# Ig-like domain-containing protein (A0A3Q1NI96) in Bos taurus

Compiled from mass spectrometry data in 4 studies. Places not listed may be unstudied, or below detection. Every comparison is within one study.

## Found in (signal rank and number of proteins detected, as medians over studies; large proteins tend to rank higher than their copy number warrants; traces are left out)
longissimus thoracis muscle; no. 60 of 600 (1 study)
skeletal muscle; no. 63 of 220 (1 study)
myoblasts; no. 3300 of 4800 (1 study)

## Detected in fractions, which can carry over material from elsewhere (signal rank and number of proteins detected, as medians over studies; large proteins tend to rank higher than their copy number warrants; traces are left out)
heart, mitochondria; no. 1000 of 3500 (1 study)

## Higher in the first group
conventional differentiation medium vs undifferentiated myoblasts in myoblast medium [primary bovine myoblast lines derived from skeletal muscle and expanded in culture]: 3.5-fold (n=2)